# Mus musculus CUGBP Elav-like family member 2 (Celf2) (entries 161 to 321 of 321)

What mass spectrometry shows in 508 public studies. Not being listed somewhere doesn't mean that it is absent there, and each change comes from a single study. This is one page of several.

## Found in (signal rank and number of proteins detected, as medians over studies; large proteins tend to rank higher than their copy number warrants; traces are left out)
hypothalamus; rank 2300 of 6300 (5 studies, 1100 to 2800)
NIH-3T3 cells; rank 2000 of 4900 (7 studies, 1500 to 2700)
subcutaneous white adipose tissue; rank 2400 of 6900 (2 studies, 2000 to 2900)
spinal cord macrophages; rank 2700 of 8400 (1 study)
tibialis anterior muscle; rank 1600 of 3000 (1 study)
pancreatic cancer organoids; rank 2200 of 5100 (1 study)
bone marrow-derived macrophages (Mus musculus with Mycobacterium avium); rank 1400 of 2100 (1 study)
epididymal white adipose tissue; rank 2200 of 4800 (5 studies, 1300 to 3000)
left ventricle; rank 2200 of 4900 (3 studies, 1500 to 2700)
retinal progenitor cells; rank 2200 of 4700 (1 study)
heart left ventricle; rank 2100 of 4600 (2 studies, 1900 to 2400)
forebrain; rank 2200 of 4700 (2 studies, 1200 to 3200)
brown adipose tissue; rank 2400 of 5400 (4 studies, 2300 to 2500)
abscess interface (Mus musculus with Staphylococcus aureus); rank 1500 of 2200 (1 study)
ovary; rank 2900 of 7900 (1 study)
spermatogonia; rank 2800 of 7300 (1 study)
N9 microglia; rank 2700 of 6300 (1 study)
cardiomyocytes; rank 2600 of 5800 (2 studies, 2100 to 3000)
pancreatic cancer cells; rank 2900 of 7100 (1 study)
neural progenitor cells; rank 2300 of 4600 (2 studies, 520 to 4100)
colon epithelial cells; rank 2400 of 4700 (1 study)
fibroblasts; rank 3100 of 7900 (1 study)
3T3-L1 adipocytes; rank 1900 of 3000 (1 study)
MEF cells; rank 2500 of 5100 (1 study)
neuroblastoma tumor; rank 3200 of 8200 (2 studies, 2800 to 3700)
osteoclasts; rank 2100 of 3400 (1 study)
pancreatic islets; rank 3400 of 8400 (3 studies, 2900 to 4900)
soleus muscle; rank 2600 of 4800 (3 studies, 1700 to 3000)
spermatocytes; rank 3100 of 7000 (1 study)
intestine; rank 3300 of 7800 (2 studies)
full-grown oocytes; rank 2300 of 3800 (2 studies, 2300 to 2400)
brain endothelial cells; rank 2800 of 5500 (3 studies, 2100 to 4800)
cortical astrocytes; rank 3100 of 6500 (1 study)
adipose tissue; rank 3100 of 6500 (1 study)
iKras PDAC cells; rank 2800 of 5100 (1 study)
head; rank 3000 of 5800 (1 study)
right atrium; rank 2900 of 5500 (2 studies, 2000 to 3800)
mini-oocytes; rank 3100 of 6000 (1 study)
brainstem; rank 2800 of 5000 (2 studies, 2200 to 3400)
CLU177 cells; rank 2600 of 4100 (1 study)
embryonic fibroblasts; rank 3300 of 6500 (18 studies, middle half 2700 to 3900)
jejunum; rank 3600 of 7600 (2 studies, 2500 to 4600)
diaphragm; rank 3200 of 6100 (1 study)
cortical GFP-negative cells; rank 2600 of 3900 (2 studies, 2100 to 3100)
quadriceps muscle; rank 2900 of 4700 (2 studies, 2000 to 3700)
round spermatids; rank 3600 of 7000 (1 study)
calvarial osteoblasts; rank 3100 of 4800 (1 study)
kidney; rank 3700 of 6800 (5 studies, 1600 to 5100)
liver; rank 3700 of 6500 (20 studies, middle half 3000 to 4400)
colon (Mus musculus with Citrobacter rodentium); rank 3200 of 4700 (1 study)
glomerulus; rank 4000 of 7400 (2 studies, 2300 to 5700)
colon; rank 4400 of 8200 (4 studies, 760 to 4900)
cancer-associated fibroblasts; rank 3600 of 5500 (1 study)
LLC cells; rank 3700 of 5500 (1 study)
small intestine; rank 4200 of 6900 (1 study)
paw skin; rank 4200 of 6900 (2 studies, 3600 to 4800)
spinal cord neural stem cells; rank 3700 of 5400 (1 study)
pancreas; rank 4400 of 7400 (2 studies, 4300 to 4600)
intestinal epithelial cells; rank 4400 of 7300 (1 study)
gonadal adipose tissue; rank 4300 of 6400 (1 study)
anterior presomitic mesoderm; rank 5200 of 7800 (1 study)
posterior presomitic mesoderm; rank 5400 of 7800 (1 study)
MIN6 cells; rank 5600 of 8300 (1 study)

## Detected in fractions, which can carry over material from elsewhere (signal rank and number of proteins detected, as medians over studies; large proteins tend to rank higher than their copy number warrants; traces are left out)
brain, nucleus; rank 75 of 3100 (1 study)
brain, pericentric heterochromatin; rank 120 of 2800 (1 study)
brain, RNA-bound proteins (XRNAX); rank 78 of 670 (1 study)
iKras PDAC cells, RNA-bound proteins (OOPS interface); rank 150 of 2200 (1 study)
forebrain excitatory neurons, nucleus; rank 160 of 2100 (1 study)
bone marrow, membranes; rank 450 of 8500 (1 study)
cortical neurons, membranes; rank 330 of 2100 (1 study)
retina, membranes; rank 470 of 4200 (1 study)
cerebral cortex, synaptic fraction; rank 360 of 1700 (1 study)
C2C12 cells, nucleus; rank 700 of 5800 (1 study)
cytotoxic T cells, extracellular vesicles; rank 410 of 1500 (1 study)
cortical neuron soma, soma; rank 820 of 5800 (1 study)
J774 macrophages, light membranes; rank 700 of 3100 (1 study)
bone marrow, cytoplasm; rank 1100 of 7300 (1 study)
cerebral cortex, cytosol; rank 1200 of 8200 (1 study)
cerebral cortex, synaptoneurosomes; rank 1300 of 8600 (1 study)
liver, nucleus; rank 710 of 2800 (1 study)
retina outer nuclear layer, outer nuclear layer; rank 820 of 3200 (1 study)
T-cell blasts, exosomes; rank 900 of 3500 (1 study)
hippocampus, cytosol; rank 1500 of 7800 (1 study)
inferior colliculus, synaptosome-enriched P2 fraction; rank 1200 of 4700 (1 study)
brain microvessels, microvascular fragments; rank 1800 of 9100 (1 study)
bone marrow neutrophils, neutrophil extracellular traps; rank 1300 of 4600 (1 study)
striatum, synaptosomes; rank 1900 of 7800 (1 study)
cerebral cortex, synaptosomes; rank 2100 of 8100 (1 study)
C2C12 cells, cytoplasm; rank 2000 of 6900 (1 study)
hippocampus, synaptosomes; rank 2200 of 8100 (1 study)

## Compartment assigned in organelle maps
nucleus; RAW264.7 cells

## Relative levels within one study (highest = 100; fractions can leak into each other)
thymus 100, spleen 97, lung 27
brain nucleus 100, brain pericentric heterochromatin 66, liver nucleus 4, liver pericentric heterochromatin 1
microglia 100, cultured microglia 25, BV-2 cells 16
brain 100, liver 32, kidney 27
fractions of neural stem cells: nucleus 100, whole 27, cytosol 17
frontal cortex 100, olfactory bulb 95, hippocampus 83, septum 73, down to tectum 33

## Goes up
decellularized extracellular matrix of colon from mice | DSS colitis day 10 vs healthy | 1.7× (n=5)
decellularized extracellular matrix of colon from mice | DSS colitis day 80 vs healthy | 2× (n=5)
immortalized mouse embryonic fibroblasts | Clpp knockout vs control, both with non-targeting siRNA | 3.9× (n=3)
immortalized mouse embryonic fibroblasts | Clpp knockout plus Lonp1 knockdown vs control | 2.6× (n=3)
mouse embryonic stem cell-derived gastruloids | 72 h vs 0 h | 2.7× (n=3)
mouse embryonic stem cell-derived gastruloids | 96 h vs 0 h | 1.9× (n=3)
liver of mice | advanced NASH (fibrotic) vs normal | 2.1× (n=8)
distant normal liver tissue of mice with hepatocellular carcinoma | HCC recurrence vs no recurrence | 1.7× (n=7)
SILAC heavy-labelled mouse MIN6 insulinoma cells | lean-mouse adipocyte EVs (ultracentrifugation) vs vehicle | 1.9× (n=4)
neocortex lysate of CD-1 mice | E15.5 vs E14 | 1.8× (n=3)
pancreas of mice | cerulein-induced acute pancreatitis vs sham | 1.8× (n=6)
primary myoblasts isolated from mouse gastrocnemius muscle and expanded in culture | ERK inhibitor (24 h) vs DMSO | 1.8× (n=3)
sorted blood reticulocytes of mice | Ube2h conditional knockout (Vav1-Cre) vs wild type | 1.4× (n=3)
sorted blood reticulocytes of mice | Maea conditional knockout (Vav1-Cre) vs wild type | 1.6× (n=2)
sorted male germ cells from mouse testis | round spermatids vs late diplotene spermatocytes | 1.5× (n=3)
spleen of C57BL/6J mice | 4 weeks vs 1 week of age | 2× (n=10)
testis of six-week-old male C57 mice | NHWD870 (4 mg/kg, 3 weeks) vs untreated | 1.4× (n=3)

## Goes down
primary B cells from mouse lymph nodes, activated in culture | LPS + IL-4 stimulation vs naive | 2× (n=3)
primary B cells from mouse lymph nodes | activated vs naive | 3× (n=3)
CD19+ B cells sorted from lymph nodes of adult C57BL/6 mice | LPS and IL-4 (24 h) vs naive | 1.9× (n=3)
B cells purified from lymph nodes of adult C57BL/6 mice | anti-CD40 (40 h) vs naive | 1.5× (n=3)
B cells purified from lymph nodes of adult C57BL/6 mice | anti-CD40 + IL-4 (40 h) vs naive | 1.9× (n=3)
B cells purified from lymph nodes of adult C57BL/6 mice | anti-IgM (40 h) vs naive | 1.9× (n=3)
B cells purified from lymph nodes of adult C57BL/6 mice | anti-IgM + anti-CD40 (40 h) vs naive | 2× (n=3); this study has 2 more such comparisons
biceps femoris muscle of young mice | voluntary wheel running vs sedentary, female mice at ZT4 | 1.5× (n=3)
membrane fraction of bone marrow cells from INR leukemic mice co-cultured with bone marrow endothelial cells | Compound 27 Elovl1 inhibitor (7 days) vs vehicle | 1.8× (n=3)
C2C12 mouse myotubes | sorafenib vs DMSO | 2.2× (n=3)
CD8+ T cells from wild-type mice | CD3/CD28 stimulation for 48 h vs not stimulated, Foxk1 knockout | 1.5× (n=4)
cultured early preimplantation embryos of mice | untreated culture for 12 h vs 0 h | 3× (n=2)
immortalized mouse embryonic fibroblasts | Lonp1 siRNA knockdown (48 h) vs non-targeting siRNA | 1.5× (n=3)
immortalized mouse embryonic fibroblasts | Lonp1 siRNA knockdown vs non-targeting siRNA, both in Clpp knockout cells | 1.5× (n=3)
mouse oocytes and preimplantation embryos | late 2-cell embryo vs late 1-cell embryo | 2.6× (n=3)
mouse embryonic fibroblast (MEF) cells | osmotic stress (sucrose 450 mosm/L, 24 h) vs control medium, both mock transfected | 1.8× (n=5)
MutuDC dendritic cell line from mouse | CpG vs mock | 1.5× (n=3)
oocytes isolated from mouse ovaries | postnatal day 15 vs day 10 | 1.5× (n=6)
oocytes isolated from mouse ovaries | postnatal day 21 vs day 15 | 1.6× (n=6)
paw skin (dermis and epidermis) of C57BL/6J mice | 14-week-old vs 4-week-old females | 2× (n=4)
RAW264.7-Dox-Cas9 mouse macrophage cells with Cas9 induced by doxycycline | LPS vs untreated, in ROSA control knockout cells | 1.5× (n=3)
striatum of mice | R6/2 vs non-carrier, both with astrocyte-targeted ZFP | 1.9× (n=3)
subcutaneous white adipose tissue of male C57BL/6J mice | cold (5 °C) vs thermoneutral (30 °C), 3 weeks | 1.6× (n=5)
in vitro polarised CD4+ T cells from spleen and lymph nodes of mice | pathogenic Th2 (TSLP + anti-GITR) vs classical Th2 polarisation, in HDAC1 knockout cells | 1.3× (n=4)

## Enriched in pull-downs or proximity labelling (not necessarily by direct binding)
RNA-bound peptides from brain cells of 12-week-old wild-type and R6/2 Huntington's disease model mice | UV cross-linked vs non-cross-linked, wild type | 350× (n=5)
RNA-bound peptides from brain cells of 12-week-old wild-type and R6/2 Huntington's disease model mice | UV cross-linked vs non-cross-linked, R6/2 model | 350× (n=5)
streptavidin pull-downs of BirA*-fusion proximity labeling in mouse embryonic fibroblasts (MEFs) | BirA*-Roquin-1 pull-down vs BirA* alone | 53× (n=4)
nucleic acid affinity pull-downs from lysates of mouse RAW 264.7 macrophages | RNA:ISD hybrid vs single-stranded ISD DNA | quantified only in RNA:DNA hybrid (n=4)
streptavidin pull-downs of biotinylated proteins from mouse RAW264.7 macrophage cells expressing TurboID | TurboID-TTP pull-down vs TurboID alone, both after LPS for 4 h | 2.1× (n=3)

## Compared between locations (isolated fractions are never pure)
Mus musculus | brain capillary fraction vs whole brain lysate | 6.2× lower (n=4)
Mus musculus | isolated brain endothelial cells vs full brain tissue | 2.4× lower (n=4)
Mus musculus | cerebellum vs frontal cortex | 2× lower (n=8)
Mus musculus | kidney vs brain | 3.8× lower (n=2)
Mus musculus nuclear extract | kidney vs liver, ZT4 | 3× lower (n=3)
Mus musculus nuclear extract | kidney vs liver, ZT7 | 2.6× lower (n=3)
Mus musculus | abscess vs cortex, 4 days post infection | quantified only in Abscess 4 dpi (n=3)
heart tissue of mice | left atrium vs left ventricle | 1.6× lower (n=3)
Mus musculus | liver vs brain | 3.2× lower (n=2)
Mus musculus | lung vs kidney | quantified only in lung (n=3)
Mus musculus nuclear extract | lung vs liver, ZT7 | 2.9× higher (n=3)
Mus musculus nuclear extract | lung vs liver, ZT10 | 4.9× higher (n=3)
mouse neural stem cells | nucleus vs whole cell input | 3.7× higher (n=4)
mouse neural stem cells | nucleus vs cytosol | 5.7× higher (n=4)
Mus musculus | preCFU-E vs preMegE, both wild type | 2.7× lower (n=3)
Mus musculus | outer nuclear layer vs photoreceptor segments, in control mice | 3.1× higher (n=6)
Mus musculus T-cell blasts | TIS vs parental cell lysate | 47× lower (n=3)
Mus musculus T-cell blasts | exosomes vs parental cell lysate | 5.1× lower (n=3)